# Caenorhabditis elegans CELE_F09E5.7 – PI31_Prot_N domain-containing protein [Q19257]

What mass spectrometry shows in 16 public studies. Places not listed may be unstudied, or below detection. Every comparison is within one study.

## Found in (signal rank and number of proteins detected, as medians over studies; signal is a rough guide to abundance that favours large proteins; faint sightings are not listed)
• dauer larva	rank 1200 of 3100 (1 study)
• larva	rank 1600 of 3300 (1 study)
• embryo	rank 1200 of 1900 (1 study)
• whole organism	rank 2200 of 4500 (5 studies, 1900 to 2900)
• whole animal	rank 2600 of 5000 (3 studies, 2000 to 3100)
• whole body	rank 2700 of 5100 (4 studies, 2100 to 3200)
• young adult	rank 3100 of 5200 (2 studies, 2700 to 3500)

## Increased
• day 5 vs day 1 of adulthood, wild type — whole adult C. elegans worms — 1.6x (n=4)